Title: MRE11 – Double-strand break repair protein MRE11, Gallus gallus

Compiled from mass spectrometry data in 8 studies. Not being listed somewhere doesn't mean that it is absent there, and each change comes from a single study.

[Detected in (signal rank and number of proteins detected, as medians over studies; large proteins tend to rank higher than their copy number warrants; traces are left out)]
• midbrain	#1800 of 5800 (1 study)
• chondrogenic micromass culture	#2100 of 5900 (1 study)
• DF-1 cells (Gallus gallus with Infectious bursal disease virus)	#1500 of 2900 (1 study)
• bursa of Fabricius (Gallus gallus with Reticuloendotheliosis virus)	#2200 of 5600 (1 study)
• DF-1 cells	#1800 of 2800 (1 study)
• DT40 cells	#3000 of 5100 (2 studies, 2700 to 3300)
• brain	#3600 of 6300 (1 study)

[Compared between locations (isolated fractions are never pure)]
• migrasomes (collagen) vs cell body, in Gallus gallus embryo cells: 1.5× lower (n=3)
• migrasomes (trypsin) vs cell body, in Gallus gallus embryo cells: 1.5× lower (n=2)